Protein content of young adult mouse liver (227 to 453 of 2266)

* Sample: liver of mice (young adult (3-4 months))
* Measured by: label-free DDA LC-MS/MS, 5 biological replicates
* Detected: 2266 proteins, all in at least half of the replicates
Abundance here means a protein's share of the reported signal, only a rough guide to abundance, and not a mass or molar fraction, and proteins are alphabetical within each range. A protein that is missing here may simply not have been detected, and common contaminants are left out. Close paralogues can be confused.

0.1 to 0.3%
Akr1c14 (3-alpha-hydroxysteroid dehydrogenase type 1); Cyb5b (Cytochrome b5 type B); Cyp1a2 (Cytochrome P450 1A2); H2ac20/Hist2h2aa1 (Histone H2A type 2-C); Hsd17b10 (3-hydroxyacyl-CoA dehydrogenase type-2); Lactb2 (Endoribonuclease LACTB2); Me1 (NADP-dependent malic enzyme); Mthfd1 (C-1-tetrahydrofolate synthase, cytoplasmic); Park7 (Parkinson disease protein 7 homolog); Rpl15 (Large ribosomal subunit protein eL15); Rpl5 (Large ribosomal subunit protein uL18).

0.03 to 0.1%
Aadac (Arylacetamide deacetylase); Aass (Alpha-aminoadipic semialdehyde synthase, mitochondrial); Abat (4-aminobutyrate aminotransferase, mitochondrial); Abcd3 (ATP-binding cassette sub-family D member 3); Abhd14b (Putative protein-lysine deacylase ABHD14B); Acadl (Long-chain specific acyl-CoA dehydrogenase, mitochondrial); Acadvl (Very long-chain specific acyl-CoA dehydrogenase, mitochondrial); Acly (ATP-citrate synthase); Aco1 (Cytoplasmic aconitate hydratase); Acot13 (Acyl-coenzyme A thioesterase 13); Acsl5 (Long-chain-fatty-acid--CoA ligase 5); Actn4 (Alpha-actinin-4); Agl (Glycogen debranching enzyme); Agxt2 (Alanine--glyoxylate aminotransferase 2, mitochondrial); Ak3 (GTP:AMP phosphotransferase AK3, mitochondrial); Akr1c13 (Aldo-keto reductase family 1 member C13); Akr7a2 (Aflatoxin B1 aldehyde reductase member 2); Alad (Delta-aminolevulinic acid dehydratase); Aldh1b1 (Aldehyde dehydrogenase X, mitochondrial); Aldh9a1 (4-trimethylaminobutyraldehyde dehydrogenase).
Amdhd1 (Probable imidazolonepropionase); Anxa6 (Annexin A6); Apoa1 (Apolipoprotein A-I); Apoa2 (Apolipoprotein A-II); Apoe (Apolipoprotein E); Arf1 (ADP-ribosylation factor 1); Aspdh (Aspartate dehydrogenase domain-containing protein); Atox1 (Copper transport protein ATOX1); Atp5me (ATP synthase F(0) complex subunit e, mitochondrial); Atp5mf (ATP synthase F(0) complex subunit f, mitochondrial); Atp5pf (ATP synthase peripheral stalk subunit F6, mitochondrial); Baat (Bile acid-CoA:amino acid N-acyltransferase); Bckdhb (2-oxoisovalerate dehydrogenase subunit beta, mitochondrial); Blvrb (Flavin reductase (NADPH)); Bphl (Serine hydrolase BPHL); Bpnt1 (3'(2'),5'-bisphosphate nucleotidase 1); C1qbp (Complement component 1 Q subcomponent-binding protein, mitochondrial); Calm3/Calm2/Calm1 (Calmodulin-3); Cap1 (Adenylyl cyclase-associated protein 1); Cbs (Cystathionine beta-synthase).
Cct3 (T-complex protein 1 subunit gamma); Ces2c (Acylcarnitine hydrolase); Ces2e (Pyrethroid hydrolase Ces2e); Ces3b (Carboxylesterase 3B); Chdh (Choline dehydrogenase, mitochondrial); Cisd1 (CDGSH iron-sulfur domain-containing protein 1); Cltc (Clathrin heavy chain 1); Cmbl (Carboxymethylenebutenolidase homolog); Cox5b (Cytochrome c oxidase subunit 5B, mitochondrial); Cox6b1 (Cytochrome c oxidase subunit 6B1); Cox7a2 (Cytochrome c oxidase subunit 7A2, mitochondrial); Cpq (Carboxypeptidase Q); Cryz (Quinone oxidoreductase); Cs (Citrate synthase, mitochondrial); Csad (Cysteine sulfinic acid decarboxylase); Ctsd (Cathepsin D); Cyc1 (Cytochrome c1, heme protein, mitochondrial); Cyp2c50 (Cytochrome P450 2C50); Cyp2c54 (Cytochrome P450 2C54); Cyp2c67 (Cytochrome P450, family 2, subfamily c, polypeptide 67).
Cyp2d10 (Cytochrome P450 2D10); Cyp2d22 (Cytochrome P450); Cyp2d26 (Cytochrome P450 2D26); Cyp3a11 (Cytochrome P450 3A11); Dbt (Lipoamide acyltransferase component of branched-chain alpha-keto acid dehydrogenase complex, mitochondrial); Ddost (Dolichyl-diphosphooligosaccharide--protein glycosyltransferase 48 kDa subunit); Decr1 (2,4-dienoyl-CoA reductase [(3E)-enoyl-CoA-producing], mitochondrial); Dhdh (Trans-1,2-dihydrobenzene-1,2-diol dehydrogenase); Dstn (Destrin); Echdc2 (Enoyl-CoA hydratase domain-containing protein 2, mitochondrial); Eef1b (Elongation factor 1-beta); Eef1g (Elongation factor 1-gamma); Eif1/Eif1b (Eukaryotic translation initiation factor 1); Esd (S-formylglutathione hydrolase); Fdps (Farnesyl pyrophosphate synthase); Fdx1 (Adrenodoxin, mitochondrial); Gatd3 (Glutamine amidotransferase-like class 1 domain-containing protein 3, mitochondrial); Gbe1 (1,4-alpha-glucan-branching enzyme); Gchfr (GTP cyclohydrolase 1 feedback regulatory protein); Gclc (Glutamate--cysteine ligase catalytic subunit).
Glo1 (Lactoylglutathione lyase); Glyat (Glycine N-acyltransferase); Glyctk (Glycerate kinase); Gm4952 (Glycine N-acyltransferase-like protein); Gpi (Glucose-6-phosphate isomerase); Gpt (Alanine aminotransferase 1); Grhpr (Glyoxylate reductase/hydroxypyruvate reductase); Gstk1 (Glutathione S-transferase kappa 1); Gstm2 (Glutathione S-transferase Mu 2); Gstt3 (Glutathione S-transferase theta-3); Gys2 (Glycogen [starch] synthase, liver); H1-0 (Histone H1.0); H2az2/H2az1 (Histone H2A.V); Hebp1 (Heme-binding protein 1); Hint2 (Adenosine 5'-monophosphoramidase HINT2); Hmgb1 (High mobility group protein B1); Hmgcl (Hydroxymethylglutaryl-CoA lyase, mitochondrial); Hnrnpa2b1 (Heterogeneous nuclear ribonucleoproteins A2/B1); Hnrnpk (Heterogeneous nuclear ribonucleoprotein K); Hnrnpu (Heterogeneous nuclear ribonucleoprotein U).
Hsd11b1 (11-beta-hydroxysteroid dehydrogenase 1); Hsd17b8 ((3R)-3-hydroxyacyl-CoA dehydrogenase); Hspa9 (Stress-70 protein, mitochondrial); Iqgap2 (Ras GTPase-activating-like protein IQGAP2); Isoc2a (Isochorismatase domain-containing protein 2A); Ivd (Isovaleryl-CoA dehydrogenase, mitochondrial); Lgals1 (Galectin-1); Lgmn (Legumain); Lonp1 (Lon protease homolog, mitochondrial); Lypla1 (Acyl-protein thioesterase 1); Maob (Amine oxidase [flavin-containing] B); Mcfd2 (Multiple coagulation factor deficiency protein 2 homolog); Mmut (Methylmalonyl-CoA mutase, mitochondrial); Msra (Mitochondrial peptide methionine sulfoxide reductase); Mtatp8 (ATP synthase F(0) complex subunit 8); Mtco1 (Cytochrome c oxidase subunit 1); Mtrex (Exosome RNA helicase MTR4); Mttp (Microsomal triglyceride transfer protein large subunit); Mug1 (Murinoglobulin-1); Ndufa8 (NADH dehydrogenase [ubiquinone] 1 alpha subcomplex subunit 8).
Ndufa9 (NADH dehydrogenase [ubiquinone] 1 alpha subcomplex subunit 9, mitochondrial); Ndufab1 (Acyl carrier protein, mitochondrial); Ndufs6 (NADH dehydrogenase [ubiquinone] iron-sulfur protein 6, mitochondrial); Nipsnap1 (Protein NipSnap homolog 1); Nit1 (Deaminated glutathione amidase); Nit2 (Omega-amidase NIT2); Npm1 (Nucleophosmin); Nudt7 (Peroxisomal coenzyme A diphosphatase NUDT7); Oat (Ornithine aminotransferase, mitochondrial); Pa2g4 (Proliferation-associated protein 2G4); Pabpc1 (Polyadenylate-binding protein 1); Pbld2 (Phenazine biosynthesis-like domain-containing protein 2); Pcbd1 (Pterin-4-alpha-carbinolamine dehydratase); Pcca (Propionyl-CoA carboxylase alpha chain, mitochondrial); Pccb (Propionyl-CoA carboxylase beta chain, mitochondrial); Pdia5 (Protein disulfide-isomerase A5); Pdia6 (Protein disulfide-isomerase A6); Pebp1 (Phosphatidylethanolamine-binding protein 1); Pecr (Peroxisomal trans-2-enoyl-CoA reductase); Pfn1 (Profilin-1).
Pgam1 (Phosphoglycerate mutase 1); Phb2 (Prohibitin-2); Pon1 (Serum paraoxonase/arylesterase 1); Por (NADPH--cytochrome P450 reductase); Ppa1 (Inorganic pyrophosphatase); Ppib (Peptidyl-prolyl cis-trans isomerase B); Prdx3 (Thioredoxin-dependent peroxide reductase, mitochondrial); Psmd2 (26S proteasome non-ATPase regulatory subunit 2); Q91V76 (Ester hydrolase C11orf54 homolog); Rack1 (Small ribosomal subunit protein RACK1); Rpl10a (Large ribosomal subunit protein uL1); Rpl12 (Large ribosomal subunit protein uL11); Rpl13 (Large ribosomal subunit protein eL13); Rpl17 (Large ribosomal subunit protein uL22); Rpl18 (Large ribosomal subunit protein eL18); Rpl21 (Large ribosomal subunit protein eL21); Rpl22 (Large ribosomal subunit protein eL22); Rpl23a (Large ribosomal subunit protein uL23); Rpl24 (Large ribosomal subunit protein eL24); Rpl27a (Large ribosomal subunit protein uL15).
Rpl3 (Large ribosomal subunit protein uL3); Rpl35 (Large ribosomal subunit protein uL29); Rpl4 (Large ribosomal subunit protein uL4); Rpl7a (Large ribosomal subunit protein eL8); Rpl9 (Large ribosomal subunit protein uL6); Rplp0 (Large ribosomal subunit protein uL10); Rplp2 (Large ribosomal subunit protein P2); Rpn1 (Dolichyl-diphosphooligosaccharide--protein glycosyltransferase subunit 1); Rpn2 (Dolichyl-diphosphooligosaccharide--protein glycosyltransferase subunit 2); Rps12 (Small ribosomal subunit protein eS12); Rps13 (Small ribosomal subunit protein uS15); Rps19 (Small ribosomal subunit protein eS19); Rps2 (Small ribosomal subunit protein uS5); Rps20 (Small ribosomal subunit protein uS10); Rps26 (Small ribosomal subunit protein eS26); Rps3 (Small ribosomal subunit protein uS3); Rps3a (Small ribosomal subunit protein eS1); Rps7 (Small ribosomal subunit protein eS7); Rps8 (Small ribosomal subunit protein eS8); Rpsa (Small ribosomal subunit protein uS2).
Rrbp1 (Ribosome-binding protein 1); Sar1b (Small COPII coat GTPase SAR1B); Sdhc (Succinate dehydrogenase cytochrome b560 subunit, mitochondrial); Sds (L-serine dehydratase/L-threonine deaminase); Sec14l2 (SEC14-like protein 2); Selenbp1 (Methanethiol oxidase); Serbp1 (SERPINE1 mRNA-binding protein 1); Serpina1c (Alpha-1-antitrypsin 1-3); Serpina3k (Serine protease inhibitor A3K); Shmt1 (Serine hydroxymethyltransferase, cytosolic); Shmt2 (Serine hydroxymethyltransferase, mitochondrial); Skp1 (S-phase kinase-associated protein 1); Slc25a10 (Mitochondrial dicarboxylate carrier); Slc25a13 (Electrogenic aspartate/glutamate antiporter SLC25A13, mitochondrial); Slc27a2 (Long-chain fatty acid transport protein 2); Slc27a5 (Long-chain fatty acid transport protein 5); Snd1 (Staphylococcal nuclease domain-containing protein 1); Spr (Sepiapterin reductase); Sucla2 (Succinate--CoA ligase [ADP-forming] subunit beta, mitochondrial); Suclg2 (Succinate--CoA ligase [GDP-forming] subunit beta, mitochondrial).
Tf (Serotransferrin); Tmem205 (Transmembrane protein 205); Tmt1b (Thiol S-methyltransferase TMT1B); Tuba1c/Tuba8 (Tubulin alpha-1C chain); Tuba4a (Tubulin alpha-4A chain); Tufm (Elongation factor Tu, mitochondrial); Txn (Thioredoxin); Ugdh (UDP-glucose 6-dehydrogenase); Ugt2a3 (UDP-glucuronosyltransferase 2A3); Ugt2b34 (UDP-glucuronosyltransferase); Uqcrb (Cytochrome b-c1 complex subunit 7); Uqcrfs1 (Cytochrome b-c1 complex subunit Rieske, mitochondrial); Vdac1 (Non-selective voltage-gated ion channel VDAC1); Vdac2 (Non-selective voltage-gated ion channel VDAC2); Ywhab (14-3-3 protein beta/alpha); Ywhag (14-3-3 protein gamma).